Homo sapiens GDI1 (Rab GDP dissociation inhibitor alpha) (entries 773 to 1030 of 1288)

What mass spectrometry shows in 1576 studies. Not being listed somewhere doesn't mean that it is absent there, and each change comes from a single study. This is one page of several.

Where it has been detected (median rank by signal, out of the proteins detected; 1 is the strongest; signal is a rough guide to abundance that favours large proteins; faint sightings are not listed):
• RPMI-8226 cells: #2000 of 6200 (2 studies, 1200 to 2900)
• 293T cells (Homo sapiens with Severe acute respiratory syndrome coronavirus 2): #2200 of 7600 (1 study)
• NCI-H292 cells: #1200 of 2000 (1 study)
• foreskin fibroblasts: #1400 of 3000 (3 studies, 770 to 1900)
• RERF-LC-KJ cells: #1500 of 3300 (1 study)
• ovarian clear cell carcinoma cells: #2000 of 6100 (1 study)
• VL-17A cells: #2000 of 6100 (1 study)
• MOLT-4 cells: #2000 of 5600 (2 studies, 1800 to 2100)
• NUGC cells: #1200 of 2200 (1 study)
• vertebra: #2000 of 5700 (1 study)
• CCRF-CEM cells: #1600 of 3600 (1 study)
• TEX cells: #2200 of 6800 (1 study)
• WM-266-4 cells: #1300 of 2500 (1 study)
• pelvis: #1900 of 5400 (1 study)
• hepatocyte spheroids: #1600 of 3400 (2 studies, 1500 to 1600)
• ascending colon: #1300 of 2300 (1 study)
• MCF10A cells: #2000 of 5600 (9 studies, middle half 1200 to 2400)
• JeKo-1 cells: #2000 of 5500 (1 study)
• HSMM-C3 cells: #1700 of 4100 (1 study)
• HK-2 cells (Homo sapiens with Severe acute respiratory syndrome coronavirus 2): #1800 of 4300 (1 study)
• acute myeloid leukemia cells: #1800 of 4300 (1 study)
• QH cells: #1600 of 3500 (1 study)
• gastric tumor tissue immune cells: #1100 of 1600 (1 study)
• U-937 cells: #2100 of 5800 (5 studies, 1800 to 3400)
• SQ20B cells: #1600 of 3200 (1 study)
• HFF-1 cells (Homo sapiens with Monkeypox virus): #1500 of 3000 (1 study)
• SW480 and SW620 cells: #1700 of 3700 (1 study)
• KM12L4a cells: #2100 of 5600 (1 study)
• 1411H cells: #1300 of 2100 (1 study)
• LS174T cells: #1700 of 3500 (1 study)
• stem cell-derived islets: #1900 of 4700 (1 study)
• Huh7 cells (Homo sapiens with Severe acute respiratory syndrome coronavirus 2): #2200 of 5900 (2 studies, 1200 to 3200)
• PEER cells: #1700 of 3400 (1 study)
• HepaRG cells: #1300 of 2200 (3 studies, 1300 to 1400)
• bone marrow reticulocytes: #1200 of 1700 (1 study)
• TIG-3 cells: #2400 of 6700 (1 study)
• Caco-2 cells (Homo sapiens with Severe acute respiratory syndrome coronavirus 2): #2100 of 5100 (4 studies, 1200 to 2500)
• hepatocytes: #1900 of 4300 (6 studies, 1500 to 3100)
• embryoid bodies: #2500 of 7200 (1 study)
• P12-ICHIKAWA cells: #1700 of 3300 (1 study)
• transplanted colon organoids: #2100 of 4700 (1 study)
• CD34+ bone marrow cells: #1900 of 4100 (1 study)
• C1R cells: #1400 of 2200 (1 study)
• H1975 cells: #1700 of 3000 (1 study)
• T-ALL cells: #2600 of 7500 (1 study)
• KM12 cells: #2300 of 5500 (2 studies, 1900 to 2700)
• RCC4 cells: #2500 of 6300 (1 study)
• KYSE-270 cells: #2800 of 8300 (1 study)
• NB4 cells: #2200 of 4900 (2 studies, 1200 to 3200)
• Hep3B2.1-7 cells: #2500 of 6600 (1 study)
• giant cell tumor of bone cells: #2600 of 7000 (1 study)
• liver spheroids: #2400 of 5900 (1 study)
• Burkitt lymphoma tumor: #2200 of 4900 (1 study)
• amniotic fluid cells: #1600 of 2700 (1 study)
• ACHN cells: #1900 of 3400 (1 study)
• esophageal epithelium: #1600 of 2500 (1 study)
• OV81.2 cells: #2700 of 7200 (1 study)
• KMS-34 cells: #2200 of 4700 (1 study)
• THP-1 cells (Homo sapiens with Semliki Forest virus): #2300 of 4900 (1 study)
• nasal mucosa: #2100 of 4000 (1 study)
• D283 Med cells: #3200 of 9600 (1 study)
• RS4;11 cells: #2500 of 5800 (1 study)
• hESC-derived organoids: #2800 of 7200 (1 study)
• HCT-15 cells: #2600 of 5900 (2 studies, 1800 to 3300)
• SU.86.86 cells: #3000 of 7900 (1 study)
• ChiPS4 cells: #2100 of 3900 (1 study)
• SCC61 cells: #2000 of 3300 (1 study)
• OCI-AML2 cells: #2500 of 5200 (2 studies, 2100 to 2900)
• SW1463 cells: #3200 of 8600 (1 study)
• BeWo b30 cells: #2200 of 4000 (1 study)
• skull bone marrow: #2300 of 4300 (1 study)
• SW1710 cells: #1800 of 2500 (1 study)
• MUTZ-3 cells: #2300 of 4200 (1 study)
• induced hepatocytes: #2700 of 5900 (1 study)
• U1 cells (Homo sapiens with Human immunodeficiency virus 1): #2800 of 6400 (1 study)
• OCI cells: #1900 of 2900 (1 study)
• MOLM-13 cells: #3200 of 7600 (2 studies, 2700 to 3700)
• HEL cells: #2700 of 5500 (1 study)
• Mono-Mac-6 cells: #2900 of 6000 (1 study)
• CuFi-5 cells: #2300 of 3700 (1 study)
• Ishikawa cells: #2800 of 5400 (2 studies, 1000 to 4500)
• valve interstitial cells: #3300 of 7600 (1 study)
• KG-1a cells: #3000 of 6000 (1 study)
• OMM2.3 cells: #2200 of 3300 (1 study)
• SD-1 cells: #3000 of 5700 (1 study)
• SET-2 cells: #3100 of 5900 (1 study)
• Huh7 cells (Homo sapiens with SARS coronavirus): #3200 of 6500 (1 study)
• SIG-M5 cells: #3100 of 5800 (1 study)
• Huh7 cells (Homo sapiens with MERS coronavirus): #3400 of 6900 (1 study)
• OCI-AML5 cells: #3200 of 5900 (1 study)
• ML-2 cells: #3300 of 5800 (1 study)
• SKM-1 cells: #3400 of 6000 (1 study)
• RH36 cells: #2900 of 4300 (1 study)
• MM6 cells: #3600 of 5900 (1 study)
• KG-1 cells: #3600 of 6000 (1 study)
• UT-7 cells: #3600 of 5900 (1 study)
• iPSC-derived cardioids: #3200 of 4600 (1 study)
• PL-21 cells: #3600 of 5700 (1 study)
• ME-1 cells: #3600 of 5800 (1 study)
• EOL-1 cells: #3700 of 5900 (1 study)
• PLB-985 cells: #3700 of 5900 (1 study)
• pelvis bone marrow: #3700 of 5500 (1 study)
• HEL92.1.7 cells: #3900 of 5800 (1 study)
• cultured adipocytes: #4100 of 6000 (1 study)
• OV231 cells: #4900 of 7200 (1 study)

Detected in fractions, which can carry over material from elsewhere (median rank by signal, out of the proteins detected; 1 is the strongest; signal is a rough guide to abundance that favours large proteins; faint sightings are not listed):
• fetal cortex cerebroids, cellular CHAPS-soluble fraction: #30 of 2700 (1 study)
• white matter, extracellular vesicles: #36 of 3500 (1 study)
• iPSC-derived motor neurons, synaptosomes: #46 of 3300 (1 study)
• brain, total lysate: #29 of 1100 (1 study)
• prefrontal cortex, large extracellular vesicles: #31 of 1100 (1 study)
• brain, extracellular vesicles: #48 of 2400 (2 studies, 42 to 53)
• fibroblasts, cytosol: #79 of 6100 (1 study)
• fibroblasts, cytosol (Homo sapiens with Murine respirovirus): #78 of 5900 (1 study)
• frontal cortex, aggregate-depleted supernatant: #46 of 1500 (1 study)
• substantia nigra pars compacta, neuromelanin granules: #48 of 1200 (1 study)
• retina, lysis buffer extract: #94 of 4400 (1 study)
• frontal cortex, high-speed pellet: #49 of 1100 (1 study)
• iPSC-derived cortical neurons, insoluble fraction: #87 of 3200 (1 study)
• angular gyrus, Sarkosyl-soluble fraction: #99 of 4000 (1 study)
• spinal cord, synaptoneurosomes: #120 of 5500 (1 study)
• HPDE cells, culture medium: #75 of 2000 (1 study)
• brain, sarkosyl-insoluble fraction: #99 of 2500 (1 study)
• MHCCLM3 cells, extracellular vesicles: #83 of 1500 (1 study)
• brain white matter, myelin: #160 of 4600 (1 study)
• MHCC97L cells, extracellular vesicles: #96 of 1500 (1 study)
• N/TERT keratinocytes, culture medium: #72 of 740 (1 study)
• hippocampus, lysis buffer extract: #180 of 4300 (1 study)
• parietal cortex, extracellular matrix: #66 of 590 (1 study)
• tumoroids, culture medium: #75 of 760 (1 study)
• NCI-H2081 cells, culture medium: #100 of 1400 (1 study)
• retina, RIPA buffer extract: #210 of 4600 (1 study)
• amniotic epithelial cells, culture medium: #94 of 890 (1 study)
• Brodmann area 39 cortex, sarkosyl-insoluble fraction: #110 of 1200 (1 study)
• cerebral organoids, extracellular vesicles: #120 of 1300 (1 study)
• iPSC-derived astrocytes, extracellular vesicles: #200 of 3600 (1 study)
• substantia nigra, neuromelanin granules: #140 of 1800 (1 study)
• cerebral cortex, synaptoneurosomes: #260 of 5400 (1 study)
• endometrial stromal cells, culture medium: #93 of 620 (1 study)
• nasal epithelial cells, mucus: #240 of 4000 (1 study)
• amniotic mesenchymal stem cells, culture medium: #120 of 970 (1 study)
• T cells, extracellular vesicles: #90 of 560 (1 study)
• retina, extracellular vesicles: #140 of 1300 (1 study)
• brain, extracellular matrix: #140 of 1200 (1 study)
• aorta, anion exchange late peak: #140 of 1200 (1 study)
• aorta, anion exchange early peak: #140 of 1200 (1 study)
• DiFi cells, supermeres: #130 of 1100 (2 studies, 55 to 210)
• fetal cortex cerebroids, soluble ECM fraction: #210 of 2800 (1 study)
• cerebral cortex, sarkosyl-insoluble fraction: #180 of 1800 (1 study)
• bronchial epithelial cells, mucus: #260 of 4000 (1 study)
• neuroblastoma tumoroids, culture medium: #140 of 1200 (1 study)
• cingulate gyrus, sarkosyl-insoluble fraction: #140 of 1100 (1 study)
• prefrontal cortex, small extracellular vesicles: #97 of 510 (1 study)
• frontal cortex, sarkosyl-insoluble fraction: #160 of 1400 (2 studies, 140 to 190)
• MCF-7 cells, culture medium: #110 of 580 (1 study)
• seminal plasma, extracellular vesicles: #210 of 2200 (1 study)
• IMR-90 cells, culture medium: #75 of 270 (1 study)
• glioblastoma cells, culture medium: #220 of 2300 (2 studies, 190 to 250)
• LS1034 cells, culture medium: #350 of 5700 (1 study)
• spinal cord, insoluble fraction: #120 of 690 (1 study)
• PANC-1 cells, culture medium: #220 of 2200 (2 studies, 210 to 230)
• SW480 cells, culture medium: #350 of 5100 (1 study)
• iPSC-derived astrocytes, culture medium: #280 of 3100 (1 study)
• RKO cells, culture medium: #230 of 2200 (1 study)
• angular gyrus, sarkosyl-insoluble fraction: #440 of 7500 (1 study)
• pancreatic ductal adenocarcinoma cells, secretome: #280 of 3100 (1 study)
• iPSC-derived astrocytes, extracellular vesicles (Homo sapiens with JC polyomavirus): #310 of 3600 (1 study)
• lens, urea-insoluble fraction: #110 of 400 (1 study)
• cerebral cortex, synaptosomes: #160 of 840 (1 study)
• HBEC34-KT cells, culture medium: #200 of 1400 (1 study)
• fetal cortex cerebroids, insoluble extracellular matrix fraction: #270 of 2500 (1 study)
• aorta, whole extract: #200 of 1200 (1 study)
• platelets, secretome: #250 of 1900 (1 study)
• bronchoalveolar lavage fluid, depleted of abundant proteins: #200 of 1200 (2 studies, 190 to 210)
• HUVEC, culture medium: #330 of 3100 (1 study)
• HCC4018 cells, culture medium: #230 of 1500 (1 study)
• substantia nigra, synaptosomes: #200 of 1100 (1 study)
• HPDE H6c7 cells, culture medium: #140 of 510 (1 study)
• H522 cells, culture medium: #220 of 1300 (1 study)
• HEK293F cells, cytosol: #340 of 2900 (1 study)
• HEK293 cells, culture medium: #220 of 1300 (1 study)
• spinal microtissues, culture medium: #180 of 830 (1 study)
• hippocampus, RIPA buffer extract: #420 of 4200 (1 study)
• NB-EBC1 cells, plasma membrane: #460 of 5000 (1 study)
• MDA-MB-231 cells, exosomes: #160 of 530 (1 study)
• NBL-S cells, plasma membrane: #480 of 4800 (1 study)
• prefrontal cortex, extracellular vesicles: #200 of 820 (1 study)
• HEK293T cells, lysosomes: #360 of 2700 (1 study)
• HNSCC cell lines, culture medium: #390 of 3000 (1 study)
• SiHa cells, cytoplasm: #340 of 2200 (1 study)
• endothelial cell-pericyte junctions, cell-cell junctions: #180 of 630 (1 study)
• bone marrow mesenchymal stromal cells, culture medium: #320 of 1900 (1 study)
• trophectoderm stem cells, extracellular vesicles: #350 of 2300 (1 study)
• MIHA cells, extracellular vesicles: #310 of 1800 (1 study)
• HCT116 cells, culture medium: #360 of 2400 (2 studies, 330 to 400)
• lung cancer cell lines, culture medium: #480 of 4100 (1 study)
• MDA-MB-468 cells, culture medium: #370 of 2400 (1 study)
• lung, soluble fraction: #360 of 2300 (1 study)
• MDA-MB-231 cells, cytosol: #490 of 4200 (1 study)
• brain microvascular endothelial cells, culture medium: #310 of 1700 (1 study)
• MDA-MB-231 cells, extracellular vesicles: #300 of 1600 (2 studies, 200 to 410)
• middle frontal gyrus, membranes: #310 of 1700 (1 study)
• adipose-derived mesenchymal stromal cells, culture medium: #460 of 3700 (2 studies, 200 to 730)
• myotubes, culture medium: #380 of 2500 (1 study)
• H1703 cells, culture medium: #260 of 1100 (1 study)
• breast cancer cell lines, culture medium: #300 of 1500 (1 study)
• blood, depleted of abundant proteins: #210 of 710 (1 study)
• frontal cortex, extracellular matrix: #240 of 900 (1 study)
• engineered vascular tissue, ECM-enriched extract (guanidine): #710 of 7800 (1 study)
• HEK293 cells, soluble fraction: #530 of 4300 (1 study)
• neuroblastoma xenograft, plasma membrane: #540 of 4300 (1 study)
• HEK293 cells, cytosol: #500 of 3500 (1 study)
• engineered vascular tissue, soluble extract: #760 of 8100 (1 study)
• MCF-7 cells, extracellular vesicles: #370 of 2000 (1 study)
• HEK293F cells, cytoplasm: #650 of 5700 (1 study)
• cerebral cortex, microvessels: #680 of 6100 (1 study)
• cancer-associated fibroblasts, culture medium: #570 of 4100 (1 study)
• mesenchymal stromal cells, extracellular vesicles: #420 of 2200 (1 study)
• MDA-MB-231 cells, culture medium: #470 of 2700 (3 studies, 440 to 560)
• HCT116 cells, cytoplasm: #500 of 3000 (2 studies, 360 to 640)
• colorectal cancer cell lines, culture medium: #580 of 4100 (1 study)
• pancreatic stellate cells, culture medium: #420 of 2100 (1 study)
• SUIT-2 cells, culture medium: #400 of 1900 (1 study)
• Jurkat cells, extracellular vesicles: #620 of 4600 (1 study)
• HS-5 cells, culture medium: #400 of 1900 (1 study)
• neutrophils, cytosol: #360 of 1500 (1 study)
• 1411H cells, culture medium: #300 of 990 (1 study)
• IMR-90 cells, soluble fraction: #810 of 7100 (1 study)
• cerebral cortex, insoluble fraction: #340 of 1200 (1 study)
• dental pulp stem cells, culture medium: #470 of 2300 (1 study)
• SH-SY5Y cells, plasma membrane: #660 of 4600 (1 study)
• HT-29 cells, culture medium: #460 of 2200 (1 study)
• BEAS-2B cells, cytoplasm: #620 of 3800 (1 study)
• NLF cells, plasma membrane: #670 of 4300 (1 study)
• NGP cells, plasma membrane: #760 of 5500 (1 study)
• PANC-1 cells, extracellular vesicles: #520 of 2500 (1 study)
• brain microvessels, microvessels: #420 of 1600 (1 study)
• BJ fibroblasts, protein aggregates: #420 of 1500 (1 study)
• aorta, heparin cation exchange peak: #470 of 1900 (1 study)
• vascular smooth muscle cells, extracellular vesicles: #680 of 3900 (1 study)
• blood plasma, extracellular vesicles: #490 of 2000 (2 studies, 240 to 740)
• stem cells from human exfoliated deciduous teeth, culture medium: #510 of 2100 (1 study)
• LNCaP cells, extracellular vesicles: #690 of 3800 (1 study)
• iPSC-derived cardiomyocytes, culture medium: #440 of 1500 (1 study)
• pancreatic cancer cell lines, culture medium: #610 of 2900 (2 studies, 480 to 750)
• MIA PaCa-2 cells, soluble fraction: #510 of 2000 (1 study)
• Man-13 embryonic stem cells, culture medium: #560 of 2300 (1 study)
• Expi293F cells, extracellular vesicles: #620 of 2900 (1 study)
• COLO 205 cells, culture medium: #550 of 2200 (1 study)
• C-33 A cells, cytoplasm: #560 of 2300 (1 study)
• ASC52telo cells, extracellular vesicles: #730 of 3700 (1 study)
• C91/PL cells, virions (Homo sapiens with Human T-lymphotropic virus 1): #550 of 2100 (1 study)
• NCCIT cells, membranes: #700 of 3400 (1 study)
• MIA PaCa-2 cells, culture medium: #620 of 2600 (2 studies, 540 to 690)
• fibroblasts, culture medium: #510 of 1700 (1 study)
• prostate cancer cells, culture medium: #760 of 3600 (2 studies, 180 to 1300)
• pancreatic cancer cell lines, cell surface: #770 of 3600 (1 study)
• MDA-MB-231 cells, sheddome supernatant: #590 of 2100 (1 study)
• MCF10A cells, extracellular vesicles: #590 of 2100 (1 study)